Lysine acetylation sites in human HAP1 cells expressing catalytically inactive HDAC3

Human HAP1 cells carrying a catalytically inactive HDAC3 transgene in the AAVS1 locus, with endogenous HDAC3 still present, were compared with wild-type cells. HDAC3 is the catalytic partner of the NCoR/SMRT corepressor complex, which represses genes controlled by nuclear hormone receptors. Acetyl-lysine peptides were enriched by immunoaffinity.

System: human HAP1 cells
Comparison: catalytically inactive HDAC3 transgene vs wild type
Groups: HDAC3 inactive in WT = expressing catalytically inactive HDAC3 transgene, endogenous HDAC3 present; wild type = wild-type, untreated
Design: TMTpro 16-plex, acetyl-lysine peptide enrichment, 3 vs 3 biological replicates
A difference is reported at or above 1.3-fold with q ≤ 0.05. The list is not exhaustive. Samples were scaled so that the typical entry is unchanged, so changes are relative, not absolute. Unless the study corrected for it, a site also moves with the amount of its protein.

Of 19763 acetylation sites compared, 21 were higher and 6 lower in “HDAC3 inactive in WT” than in “wild type”.

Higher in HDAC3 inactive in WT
NCOR1 K1412 (Nuclear receptor corepressor 1) [O75376]: 3.8x, 3/3 agree; NCOR1 K1945 (Nuclear receptor corepressor 1) [O75376]: 3.7x, 2/2 agree; ALX4 K42 (Homeobox protein aristaless-like 4) [Q9H161]: 2.9x, 3/3 agree; KRT8 K8 (Keratin, type II cytoskeletal 8) [P05787]: 2.9x, 3/3 agree; SGPL1 K425 (Sphingosine-1-phosphate lyase 1) [O95470]: 2.8x, 3/3 agree; NCOR1 K852 (Nuclear receptor corepressor 1) [O75376]: 2.8x, 3/3 agree; KRT8 K101 (Keratin, type II cytoskeletal 8) [P05787]: 2.6x, 3/3 agree; ARX K84 (Homeobox protein ARX) [Q96QS3]: 2.5x, 3/3 agree; KRT8 K11 (Keratin, type II cytoskeletal 8) [P05787]: 2.5x, 3/3 agree; HMGN5 K131 (High mobility group nucleosome-binding domain-containing protein 5) [P82970]: 2.4x, 3/3 agree; HSP90AB1 K242 (Heat shock protein HSP 90-beta) [P08238]: 2.4x, 2/2 agree; HMGN5 K257 (High mobility group nucleosome-binding domain-containing protein 5) [P82970]: 2.4x, 2/2 agree; PHIP K1399 (PH-interacting protein) [Q8WWQ0]: 2.3x, 3/3 agree; KRT8 K130 (Keratin, type II cytoskeletal 8) [P05787]: 2.3x, 3/3 agree; NCOR2 K1273 (Nuclear receptor corepressor 2) [Q9Y618]: 2.3x, 3/3 agree; ZC3H7B K374 (Zinc finger CCCH domain-containing protein 7B) [Q9UGR2]: 2.2x, 3/3 agree; CRABP2 K83 (Cellular retinoic acid-binding protein 2) [P29373]: 2.1x, 3/3 agree; HSP90AB1 K247 (Heat shock protein HSP 90-beta) [P08238]: 2x, 3/3 agree; AKAP12 K189 (A-kinase anchor protein 12) [Q02952]: 1.8x, 3/3 agree; CRABP2 K87 (Cellular retinoic acid-binding protein 2) [P29373]: 1.8x, 3/3 agree; AKAP12 K1482 (A-kinase anchor protein 12) [Q02952]: 1.7x, 3/3 agree.

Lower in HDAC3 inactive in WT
MAGED1 K79 (Melanoma-associated antigen D1) [Q9Y5V3]: 4.4x, 3/3 agree; MAGED1 K613 (Melanoma-associated antigen D1) [Q9Y5V3]: 2.6x, 3/3 agree; MAGED1 K523 (Melanoma-associated antigen D1) [Q9Y5V3]: 2.4x, 3/3 agree; SH3PXD2B K139 (SH3 and PX domain-containing protein 2B) [A1X283]: 2.3x, 2/2 agree; ITM2A K46 (Integral membrane protein 2A) [O43736]: 2.2x, 3/3 agree; HCLS1 K123 (Hematopoietic lineage cell-specific protein) [P14317]: 1.8x, 3/3 agree.

Three NCOR1 sites and one NCOR2 (SMRT) site rise, fitting HDAC3's role within this corepressor complex. Several keratin 8 sites rise together and three MAGED1 sites fall together.